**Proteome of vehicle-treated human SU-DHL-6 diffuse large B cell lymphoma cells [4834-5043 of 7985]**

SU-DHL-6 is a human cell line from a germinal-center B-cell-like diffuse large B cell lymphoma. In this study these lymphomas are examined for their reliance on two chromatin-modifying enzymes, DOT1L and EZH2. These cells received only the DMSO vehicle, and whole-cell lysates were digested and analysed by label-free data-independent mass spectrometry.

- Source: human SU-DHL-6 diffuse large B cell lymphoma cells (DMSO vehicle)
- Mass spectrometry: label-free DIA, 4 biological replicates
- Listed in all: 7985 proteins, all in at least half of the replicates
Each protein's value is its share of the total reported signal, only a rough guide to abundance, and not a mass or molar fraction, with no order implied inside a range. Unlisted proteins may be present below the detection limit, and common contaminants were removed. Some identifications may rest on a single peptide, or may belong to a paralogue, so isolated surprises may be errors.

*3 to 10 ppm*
- ABCC4 ATP-binding cassette sub-family C member 4 [O15439]
- ACBD6 Acyl-CoA-binding domain-containing protein 6 [Q9BR61]
- ACOT8 Acyl-coenzyme A thioesterase 8 [O14734]
- AIDA Axin interactor, dorsalization-associated protein [Q96BJ3]
- ANAPC5 Anaphase-promoting complex subunit 5 [Q9UJX4]
- ANKDD1A Ankyrin repeat and death domain-containing protein 1A [Q495B1]
- ANKRD27 Ankyrin repeat domain-containing protein 27 [Q96NW4]
- AP5Z1 AP-5 complex subunit zeta-1 [O43299]
- ARHGAP30 Rho GTPase-activating protein 30 [Q7Z6I6]
- ARMH3 Armadillo-like helical domain-containing protein 3 [Q5T2E6]
- ASAH1 Acid ceramidase [Q13510]
- ATAD2 ATPase family AAA domain-containing protein 2 [Q6PL18]
- BCAP29 B-cell receptor-associated protein 29 [Q9UHQ4]
- BECN1 Beclin-1 [Q14457]
- BEND3 BEN domain-containing protein 3 [Q5T5X7]
- BIN3 Bridging integrator 3 [Q9NQY0]
- BIRC6 Dual E2 ubiquitin-conjugating enzyme/E3 ubiquitin-protein ligase BIRC6 [Q9NR09]
- BMPR2 Bone morphogenetic protein receptor type-2 [Q13873]
- BTG1 Protein BTG1 [P62324]
- CACTIN Splicing factor Cactin [Q8WUQ7]
- CCDC174 Coiled-coil domain-containing protein 174 [Q6PII3]
- CCP110 Centriolar coiled-coil protein of 110 kDa [O43303]
- CD33 Myeloid cell surface antigen CD33 [P20138]
- CD46 Membrane cofactor protein [P15529]
- CD83 CD83 antigen [Q01151]
- CDC27 Cell division cycle protein 27 homolog [P30260]
- CEACAM1 Cell adhesion molecule CEACAM1 [P13688]
- CENATAC Centrosomal AT-AC splicing factor [Q86UT8]
- CENPI Centromere protein I [Q92674]
- CENPL Centromere protein L [Q8N0S6]
- CENPM Centromere protein M [Q9NSP4]
- CFAP418 Cilia- and flagella-associated protein 418 [Q96NL8]
- CHIC2 Cysteine-rich hydrophobic domain-containing protein 2 [Q9UKJ5]
- CKAP2L Cytoskeleton-associated protein 2-like [Q8IYA6]
- COMMD4 COMM domain-containing protein 4 [Q9H0A8]
- COQ6 Ubiquinone biosynthesis monooxygenase COQ6, mitochondrial [Q9Y2Z9]
- COX7A2 Cytochrome c oxidase subunit 7A2, mitochondrial [P14406]
- CRBN Protein cereblon [Q96SW2]
- CTU2 Cytoplasmic tRNA 2-thiolation protein 2 [Q2VPK5]
- CWC25 Pre-mRNA-splicing factor CWC25 homolog [Q9NXE8]
- CYLD Ubiquitin carboxyl-terminal hydrolase CYLD [Q9NQC7]
- DCAF16 DDB1- and CUL4-associated factor 16 [Q9NXF7]
- DENND2D DENN domain-containing protein 2D [Q9H6A0]
- DENND3 DENN domain-containing protein 3 [A2RUS2]
- DERL2 Derlin-2 [Q9GZP9]
- DGUOK Deoxyguanosine kinase, mitochondrial [Q16854]
- DHRS2 Dehydrogenase/reductase SDR family member 2, mitochondrial [Q13268]
- DHX35 Probable ATP-dependent RNA helicase DHX35 [Q9H5Z1]
- DOHH Deoxyhypusine hydroxylase [Q9BU89]
- DOP1B Protein DOP1B [Q9Y3R5]
- DPH5 Diphthine methyl ester synthase [Q9H2P9]
- DUS2 tRNA-dihydrouridine(20) synthase [NAD(P)+]-like [Q9NX74]
- DUSP12 Dual specificity protein phosphatase 12 [Q9UNI6]
- E2F4 Transcription factor E2F4 [Q16254]
- EML3 Echinoderm microtubule-associated protein-like 3 [Q32P44]
- ENTR1 Endosome-associated-trafficking regulator 1 [Q96C92]
- EPDR1 Mammalian ependymin-related protein 1 [Q9UM22]
- EPM2AIP1 EPM2A-interacting protein 1 [Q7L775]
- FAM120B Constitutive coactivator of peroxisome proliferator-activated receptor gamma [Q96EK7]
- FBXL12 F-box/LRR-repeat protein 12 [Q9NXK8]
- FBXL20 F-box/LRR-repeat protein 20 [Q96IG2]
- FDX2 Ferredoxin-2, mitochondrial [Q6P4F2]
- FHL3 Four and a half LIM domains protein 3 [Q13643]
- FOXP1 Forkhead box protein P1 [Q9H334]
- FTSJ1 tRNA (cytidine(32)/guanosine(34)-2'-O)-methyltransferase [Q9UET6]
- GAMT Guanidinoacetate N-methyltransferase [Q14353]
- GAN Gigaxonin [Q9H2C0]
- GOLM2 Protein GOLM2 [Q6P4E1]
- GOLT1B Vesicle transport protein GOT1B [Q9Y3E0]
- GPR155 Lysosomal cholesterol signaling protein [Q7Z3F1]
- GPR89A/GPR89B Golgi pH regulator A [B7ZAQ6]
- GPRIN1 G protein-regulated inducer of neurite outgrowth 1 [Q7Z2K8]
- H1-2 Histone H1.2 [P16403]
- H2BC14 Histone H2B type 1-M [Q99879]
- HAUS6 HAUS augmin-like complex subunit 6 [Q7Z4H7]
- HAUS8 HAUS augmin-like complex subunit 8 [Q9BT25]
- HEATR5B HEAT repeat-containing protein 5B [Q9P2D3]
- HIVEP2 Transcription factor HIVEP2 [P31629]
- HS6ST1 Heparan-sulfate 6-O-sulfotransferase 1 [O60243]
- HSCB Iron-sulfur cluster co-chaperone protein HscB [Q8IWL3]
- INO80 Chromatin-remodeling ATPase INO80 [Q9ULG1]
- INTS12 Integrator complex subunit 12 [Q96CB8]
- INTS5 Integrator complex subunit 5 [Q6P9B9]
- KAT5 Histone acetyltransferase KAT5 [Q92993]
- LANCL2 LanC-like protein 2 [Q9NS86]
- LDAH Lipid droplet-associated hydrolase [Q9H6V9]
- LPIN2 Phosphatidate phosphatase LPIN2 [Q92539]
- LRCH4 Leucine-rich repeat and calponin homology domain-containing protein 4 [O75427]
- LRRC8D Volume-regulated anion channel subunit LRRC8D [Q7L1W4]
- LRWD1 Leucine-rich repeat and WD repeat-containing protein 1 [Q9UFC0]
- LUC7L3 Luc7-like protein 3 [O95232]
- LYZ Lysozyme C [P61626]
- MARCHF9 E3 ubiquitin-protein ligase MARCHF9 [Q86YJ5]
- MCRS1 Microspherule protein 1 [Q96EZ8]
- MED24 Mediator of RNA polymerase II transcription subunit 24 [O75448]
- MEF2C Myocyte-specific enhancer factor 2C [Q06413]
- MFN1 Mitofusin-1 [Q8IWA4]
- MIF4GD MIF4G domain-containing protein [A9UHW6]
- MIPEP Mitochondrial intermediate peptidase [Q99797]
- MPP7 MAGUK p55 subfamily member 7 [Q5T2T1]
- MR1 Major histocompatibility complex class I-related protein 1 [Q95460]
- MRE11 Double-strand break repair protein MRE11 [P49959]
- MRPL33 Large ribosomal subunit protein bL33m [O75394]
- MSL3 MSL complex subunit 3 [Q8N5Y2]
- NAT14 Probable N-acetyltransferase 14 [Q8WUY8]
- NCOA7 Nuclear receptor coactivator 7 [Q8NI08]
- NDUFS4 NADH dehydrogenase [ubiquinone] iron-sulfur protein 4, mitochondrial [O43181]
- NELFE Negative elongation factor E [P18615]
- NFKBIA NF-kappa-B inhibitor alpha [P25963]
- NME6 Nucleoside diphosphate kinase 6 [O75414]
- NOCT Nocturnin [Q9UK39]
- NOL12 Nucleolar protein 12 [Q9UGY1]
- NTHL1 Endonuclease III-like protein 1 [P78549]
- OFD1 Centriole and centriolar satellite protein OFD1 [O75665]
- PCCB Propionyl-CoA carboxylase beta chain, mitochondrial [P05166]
- PCDHGC3 Protocadherin gamma-C3 [Q9UN70]
- PCIF1 mRNA (2'-O-methyladenosine-N(6)-)-methyltransferase [Q9H4Z3]
- PDCD2L Programmed cell death protein 2-like [Q9BRP1]
- PEX13 Peroxisomal membrane protein PEX13 [Q92968]
- PGGT1B Geranylgeranyl transferase type-1 subunit beta [P53609]
- PGM2L1 Glucose 1,6-bisphosphate synthase [Q6PCE3]
- PHC3 Polyhomeotic-like protein 3 [Q8NDX5]
- PHF12 PHD finger protein 12 [Q96QT6]
- PHF20 PHD finger protein 20 [Q9BVI0]
- PIGG GPI ethanolamine phosphate transferase 2, catalytic subunit [Q5H8A4]
- PIMREG Protein PIMREG [Q9BSJ6]
- PITPNC1 Cytoplasmic phosphatidylinositol transfer protein 1 [Q9UKF7]
- PLA2G7 Platelet-activating factor acetylhydrolase [Q13093]
- PLBD2 Putative phospholipase B-like 2 [Q8NHP8]
- POLH DNA polymerase eta [Q9Y253]
- PPFIA1 Liprin-alpha-1 [Q13136]
- PPP2R5E Serine/threonine-protein phosphatase 2A 56 kDa regulatory subunit epsilon isoform [Q16537]
- PPP3CC Serine/threonine-protein phosphatase 2B catalytic subunit gamma isoform [P48454]
- PRORP Mitochondrial ribonuclease P catalytic subunit [O15091]
- PTCD1 Pentatricopeptide repeat-containing protein 1, mitochondrial [O75127]
- PTRHD1 Putative peptidyl-tRNA hydrolase PTRHD1 [Q6GMV3]
- RAB23 Ras-related protein Rab-23 [Q9ULC3]
- RABL2A/RABL2B Rab-like protein 2A [Q9UBK7]
- RAVER2 Ribonucleoprotein PTB-binding 2 [Q9HCJ3]
- RBMS2 RNA-binding motif, single-stranded-interacting protein 2 [Q15434]
- RFX7 DNA-binding protein RFX7 [Q2KHR2]
- RPAP1 RNA polymerase II-associated protein 1 [Q9BWH6]
- RPP38 Ribonuclease P protein subunit p38 [P78345]
- RPS6KB2 Ribosomal protein S6 kinase beta-2 [Q9UBS0]
- RPUSD3 Mitochondrial mRNA pseudouridine synthase RPUSD3 [Q6P087]
- RREB1 Ras-responsive element-binding protein 1 [Q92766]
- RRN3 RNA polymerase I-specific transcription initiation factor RRN3 [Q9NYV6]
- RSRC1 Serine/Arginine-related protein 53 [Q96IZ7]
- RUBCN Run domain Beclin-1-interacting and cysteine-rich domain-containing protein [Q92622]
- SELENOF Selenoprotein F [O60613]
- SFXN3 Sideroflexin-3 [Q9BWM7]
- SFXN4 Sideroflexin-4 [Q6P4A7]
- SGO2 Shugoshin 2 [Q562F6]
- SGTB Small glutamine-rich tetratricopeptide repeat-containing protein beta [Q96EQ0]
- SH3BP5L SH3 domain-binding protein 5-like [Q7L8J4]
- SLC12A6 Solute carrier family 12 member 6 [Q9UHW9]
- SLC25A35 Solute carrier family 25 member 35 [Q3KQZ1]
- SLC29A3 Equilibrative nucleoside transporter 3 [Q9BZD2]
- SLC2A3 Solute carrier family 2, facilitated glucose transporter member 3 [P11169]
- SMARCAL1 SWI/SNF-related matrix-associated actin-dependent regulator of chromatin subfamily A-like protein 1 [Q9NZC9]
- SMYD3 Histone-lysine N-methyltransferase SMYD3 [Q9H7B4]
- SNX29 Sorting nexin-29 [Q8TEQ0]
- SOAT1 Sterol O-acyltransferase 1 [P35610]
- SQOR Sulfide:quinone oxidoreductase, mitochondrial [Q9Y6N5]
- SRA1 Steroid receptor RNA activator 1 [Q9HD15]
- STRADA STE20-related kinase adapter protein alpha [Q7RTN6]
- SUFU Suppressor of fused homolog [Q9UMX1]
- SURF2 Surfeit locus protein 2 [Q15527]
- TAF10 Transcription initiation factor TFIID subunit 10 [Q12962]
- TAPBPL Tapasin-related protein [Q9BX59]
- TBC1D17 TBC1 domain family member 17 [Q9HA65]
- TBC1D22A TBC1 domain family member 22A [Q8WUA7]
- THAP11 THAP domain-containing protein 11 [Q96EK4]
- TMBIM6 Bax inhibitor 1 [P55061]
- TMEM160 Transmembrane protein 160 [Q9NX00]
- TMEM177 Transmembrane protein 177 [Q53S58]
- TMEM258 Dolichyl-diphosphooligosaccharide--protein glycosyltransferase subunit TMEM258 [P61165]
- TMEM259 Membralin [Q4ZIN3]
- TOMM40L Mitochondrial import receptor subunit TOM40B [Q969M1]
- TRIM11 E3 ubiquitin-protein ligase TRIM11 [Q96F44]
- TSR2 Pre-rRNA-processing protein TSR2 homolog [Q969E8]
- TTC33 Tetratricopeptide repeat protein 33 [Q6PID6]
- TUSC2 Tumor suppressor candidate 2 [O75896]
- TXNL4B Thioredoxin-like protein 4B [Q9NX01]
- UBASH3A Ubiquitin-associated and SH3 domain-containing protein A [P57075]
- UBE2C Ubiquitin-conjugating enzyme E2 C [O00762]
- UBE3C Ubiquitin-protein ligase E3C [Q15386]
- UBE4B Ubiquitin conjugation factor E4 B [O95155]
- UBP1 Upstream-binding protein 1 [Q9NZI7]
- UBTD2 Ubiquitin domain-containing protein 2 [Q8WUN7]
- UHRF2 E3 ubiquitin-protein ligase UHRF2 [Q96PU4]
- UPRT Uracil phosphoribosyltransferase homolog [Q96BW1]
- UTP14C U3 small nucleolar RNA-associated protein 14 homolog C [Q5TAP6]
- VMA21 Vacuolar ATPase assembly integral membrane protein VMA21 [Q3ZAQ7]
- VPS28 Vacuolar protein sorting-associated protein 28 homolog [Q9UK41]
- VPS50 Syndetin [Q96JG6]
- VPS8 Vacuolar protein sorting-associated protein 8 homolog [Q8N3P4]
- WDCP WD repeat and coiled-coil-containing protein [Q9H6R7]
- WDFY1 WD repeat and FYVE domain-containing protein 1 [Q8IWB7]
- WDR89 WD repeat-containing protein 89 [Q96FK6]
- ZCCHC3 Zinc finger CCHC domain-containing protein 3 [Q9NUD5]
- ZDHHC17 Palmitoyltransferase ZDHHC17 [Q8IUH5]
- ZFPL1 Zinc finger protein-like 1 [O95159]
- ZNF143 Zinc finger protein 143 [P52747]
- ZNF146 Zinc finger protein OZF [Q15072]
- ZNF330 Zinc finger protein 330 [Q9Y3S2]
- ZNF346 Zinc finger protein 346 [Q9UL40]
- ZNF593 Zinc finger protein 593 [O00488]
- ZNF816 Zinc finger protein 816 [Q0VGE8]
- ZNHIT2 Zinc finger HIT domain-containing protein 2 [Q9UHR6]